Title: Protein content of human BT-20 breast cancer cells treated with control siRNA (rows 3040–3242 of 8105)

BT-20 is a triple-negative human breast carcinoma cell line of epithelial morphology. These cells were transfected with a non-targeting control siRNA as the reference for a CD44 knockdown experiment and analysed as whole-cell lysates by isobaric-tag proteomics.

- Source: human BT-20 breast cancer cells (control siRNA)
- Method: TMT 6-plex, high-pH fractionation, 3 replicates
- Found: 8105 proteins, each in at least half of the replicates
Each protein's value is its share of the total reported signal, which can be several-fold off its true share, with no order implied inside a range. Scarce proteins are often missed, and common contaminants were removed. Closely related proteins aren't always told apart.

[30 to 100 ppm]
L-aminoadipate-semialdehyde dehydrogenase-phosphopantetheinyl transferase (AASDHPPT); Mitochondrial potassium channel ATP-binding subunit (ABCB8); Acetyl-CoA acetyltransferase, cytosolic (ACAT2); Lysophosphatidic acid phosphatase type 6 (ACP6); ADP-dependent glucokinase (ADPGK); ATPase family gene 2 protein homolog B (AFG2B); Protein AHNAK2 (AHNAK2); Ankyrin repeat domain-containing protein 13A (ANKRD13A); AT-rich interactive domain-containing protein 4A (ARID4A).
Arf-GAP with SH3 domain, ANK repeat and PH domain-containing protein 2 (ASAP2); Beta-1,4-galactosyltransferase 4 (B4GALT4); BAG family molecular chaperone regulator 2 (BAG2); Branched-chain alpha-ketoacid dehydrogenase kinase (BCKDK); Bridge-like lipid transfer protein family member 3A (BLTP3A); BMP-2-inducible protein kinase (BMP2K); Ashwin (C2orf49); Calmodulin-regulated spectrin-associated protein 1 (CAMSAP1); Caspase-3 (CASP3).
Core-binding factor subunit beta (CBFB); Chromobox protein homolog 5 (CBX5); Coiled-coil domain-containing protein 134 (CCDC134); CD109 antigen (CD109); Cell division cycle-associated protein 3 (CDCA3); Cyclin-dependent kinase 16 (CDK16); Cyclin-dependent kinase 19 (CDK19); Threonylcarbamoyladenosine tRNA methylthiotransferase (CDKAL1); Cocaine esterase (CES2).
Centrin-2 (CETN2); MICOS complex subunit MIC25 (CHCHD6); Charged multivesicular body protein 5 (CHMP5); Chloride intracellular channel protein 4 (CLIC4); CCR4-NOT transcription complex subunit 3 (CNOT3); Coronin-2A (CORO2A); Cytochrome c oxidase subunit 7A2-like, mitochondrial (COX7A2L); Serine/threonine-protein phosphatase CPPED1 (CPPED1); Cleavage stimulation factor subunit 2 (CSTF2).
CTD small phosphatase-like protein 2 (CTDSPL2); DDB1- and CUL4-associated factor 11 (DCAF11); Probable ATP-dependent RNA helicase DDX52 (DDX52); Differentially expressed in FDCP 6 homolog (DEF6); Dehydrogenase/reductase SDR family member 1 (DHRS1); Probable ATP-dependent RNA helicase DHX37 (DHX37); ATP synthase subunit s, mitochondrial (DMAC2L); DnaJ homolog subfamily B member 6 (DNAJB6); Dipeptidyl peptidase 2 (DPP7).
Dipeptidyl peptidase 9 (DPP9); Ribonuclease 3 (DROSHA); ER degradation-enhancing alpha-mannosidase-like protein 3 (EDEM3); Protein EFR3 homolog A (EFR3A); eIF-2-alpha kinase GCN2 (EIF2AK4); Eukaryotic translation initiation factor 2D (EIF2D); Exosome complex component MTR3 (EXOSC6); Exosome complex component RRP45 (EXOSC9); Protein NOXP20 (FAM114A1).
Protein FAM177A1 (FAM177A1); Phenylalanine--tRNA ligase, mitochondrial (FARS2); FAST kinase domain-containing protein 2, mitochondrial (FASTKD2); Fascin (FSCN1); Galactokinase (GALK1); Lysosomal acid glucosylceramidase (GBA1); Glycerophosphodiester phosphodiesterase 1 (GDE1); Gem-associated protein 4 (GEMIN4); Golgi to ER traffic protein 4 homolog (GET4).
Glucose-induced degradation protein 8 homolog (GID8); Glutathione S-transferase omega-1 (GSTO1); Histone H2AX (H2AX); E3 ubiquitin-protein ligase HECTD3 (HECTD3); SWI/SNF-related matrix-associated actin-dependent regulator of chromatin subfamily E member 1-related (HMG20B); Interferon-induced 35 kDa protein (IFI35); Kinesin-like protein KIF1B (KIF1B); Kinesin-like protein KIF3B (KIF3B); KIF-binding protein (KIFBP).
Ligand-dependent nuclear receptor-interacting factor 1 (LRIF1); U6 snRNA-associated Sm-like protein LSm2 (LSM2); m-AAA protease-interacting protein 1, mitochondrial (MAIP1); Microtubule-associated protein 1S (MAP1S); Mitogen-activated protein kinase kinase kinase kinase 4 (MAP4K4); Mitogen-activated protein kinase 14 (MAPK14); Mitochondrial antiviral-signaling protein (MAVS); Methyl-CpG-binding domain protein 2 (MBD2); Methyl-CpG-binding domain protein 4 (MBD4).
Muscleblind-like protein 1 (MBNL1); Mediator of RNA polymerase II transcription subunit 16 (MED16); Mediator of RNA polymerase II transcription subunit 23 (MED23); Alpha-1,3-mannosyl-glycoprotein 2-beta-N-acetylglucosaminyltransferase (MGAT1); Mitochondrial genome maintenance exonuclease 1 (MGME1); E3 ubiquitin-protein ligase MIB1 (MIB1); MIF4G domain-containing protein (MIF4GD); GATOR2 complex protein MIOS (MIOS); Mixed lineage kinase domain-like protein (MLKL).
Protein MON2 homolog (MON2); rRNA methyltransferase 3, mitochondrial (MRM3); 39S ribosomal protein L22, mitochondrial (MRPL22); Large ribosomal subunit protein mL40 (MRPL40); Large ribosomal subunit protein mL41 (MRPL41); Large ribosomal subunit protein mL49 (MRPL49); Myeloid differentiation primary response protein MyD88 (MYD88); Asparaginyl-tRNA synthetase (NARS2); Condensin-2 complex subunit D3 (NCAPD3).
NADH dehydrogenase [ubiquinone] 1 beta subcomplex subunit 10 (NDUFB10); Nebulette (NEBL); Nuclear factor NF-kappa-B p100 subunit (NFKB2); Nucleolar protein 9 (NOP9); Protein OS-9 (OS9); Oxysterol-binding protein-related protein 2 (OSBPL2); Oncostatin-M-specific receptor subunit beta (OSMR); OTU domain-containing protein 4 (OTUD4); Platelet-activating factor acetylhydrolase IB subunit alpha1 (PAFAH1B3).
PCI domain-containing protein 2 (PCID2); Choline-phosphate cytidylyltransferase A (PCYT1A); Peroxisomal ATPase PEX6 (PEX6); PHD finger protein 23 (PHF23); GPI ethanolamine phosphate transferase 2, catalytic subunit (PIGG); GPI-anchor transamidase (PIGK); Putative phospholipase B-like 2 (PLBD2); Pleckstrin homology domain-containing family G member 3 (PLEKHG3); Perilipin-2 (PLIN2).
Pyridoxine-5'-phosphate oxidase (PNPO); DNA-directed RNA polymerase I subunit RPA34 (POLR1G); Peptidyl-prolyl cis-trans isomerase-like 4 (PPIL4); Serine/threonine-protein phosphatase PP1-beta catalytic subunit (PPP1CB); Protein phosphatase 1 regulatory subunit 3D (PPP1R3D); Serine/threonine-protein phosphatase 4 regulatory subunit 3B (PPP4R3B); 5'-AMP-activated protein kinase subunit gamma-1 (PRKAG1); Proline-rich protein 12 (PRR12); Protein tyrosine phosphatase type IVA 2 (PTP4A2).
Periodic tryptophan protein 1 homolog (PWP1); Rab11 family-interacting protein 5 (RAB11FIP5); Ras-related protein Rab-22A (RAB22A); Ras-related protein Rab-31 (RAB31); E3 ubiquitin-protein ligase RAD18 (RAD18); Ran-binding protein 10 (RANBP10); Rap guanine nucleotide exchange factor 2 (RAPGEF2); RNA-binding protein 45 (RBM45); RNA binding motif protein, X-linked-like-1 (RBMXL1).
RNA 3'-terminal phosphate cyclase-like protein (RCL1); Mitochondrial Rho GTPase 1 (RHOT1); Regulator of microtubule dynamics protein 1 (RMDN1); Lysine-specific demethylase RSBN1L (RSBN1L); Ras suppressor protein 1 (RSU1); Protein S100-A16 (S100A16); Histone deacetylase complex subunit SAP130 (SAP130); Protein SDA1 homolog (SDAD1); Protein transport protein Sec24B (SEC24B).
Sentrin-specific protease 3 (SENP3); Serpin B6 (SERPINB6); Sodium bicarbonate cotransporter 3 (SLC4A7); Structural maintenance of chromosomes protein 5 (SMC5); Structural maintenance of chromosomes protein 6 (SMC6); Survival of motor neuron-related-splicing factor 30 (SMNDC1); Gamma-synuclein (SNCG); Sorting nexin-4 (SNX4); Sperm-associated antigen 5 (SPAG5).
SRSF protein kinase 2 (SRPK2); Protein phosphatase Slingshot homolog 3 (SSH3); StAR-related lipid transfer protein 7, mitochondrial (STARD7); Signal transducer and activator of transcription 6 (STAT6); Serine/threonine-protein kinase 4 (STK4); Striatin-3 (STRN3); Syntaxin-12 (STX12); Syntaxin-16 (STX16); Syntaxin-3 (STX3).
Syntaxin-7 (STX7); Sin3 histone deacetylase corepressor complex component SDS3 (SUDS3); Small ubiquitin-related modifier 2 (SUMO2); Protein SYNJ2BP-COX16 (SYNJ2BP-COX16); Phosphatidate cytidylyltransferase, mitochondrial (TAMM41); TBC1 domain family member 5 (TBC1D5); Transcription elongation factor A protein-like 4 (TCEAL4); Transcriptional enhancer factor TEF-1 (TEAD1); Telomeric repeat-binding factor 2-interacting protein 1 (TERF2IP).
Talin-2 (TLN2); Voltage-gated monoatomic cation channel TMEM109 (TMEM109); Transmembrane protein 40 (TMEM40); Transmembrane protein 87A (TMEM87A); Sigma intracellular receptor 2 (TMEM97); DNA topoisomerase 3-alpha (TOP3A); Apoptosis-stimulating of p53 protein 2 (TP53BP2); Trophoblast glycoprotein (TPBG); TNF receptor-associated factor 2 (TRAF2).
Translocating chain-associated membrane protein 1 (TRAM1); Trafficking protein particle complex subunit 8 (TRAPPC8); Tubulin gamma-1 chain (TUBG1); Ubiquitin-conjugating enzyme E2 K (UBE2K); Ufm1-specific protease 2 (UFSP2); Unhealthy ribosome biogenesis protein 2 homolog (URB2); Probable U3 small nucleolar RNA-associated protein 11 (UTP11); U3 small nucleolar RNA-associated protein 25 homolog (UTP25); Guanine nucleotide exchange factor VAV2 (VAV2).
Intermembrane lipid transfer protein VPS13A (VPS13A); Vacuolar protein sorting-associated protein 28 homolog (VPS28); WW domain-containing adapter protein with coiled-coil (WAC); WD repeat-containing protein 70 (WDR70); WD repeat-containing protein 91 (WDR91); Exportin-T (XPOT); Zinc finger CCCH domain-containing protein 7A (ZC3H7A); Palmitoyltransferase ZDHHC5 (ZDHHC5); Zinc finger X-chromosomal protein (ZFX).
Zinc finger protein 512 (ZNF512); Zinc finger protein 592 (ZNF592); E3 ubiquitin-protein ligase ZNF598 (ZNF598); Zinc finger protein 629 (ZNF629); Zinc finger Ran-binding domain-containing protein 2 (ZRANB2).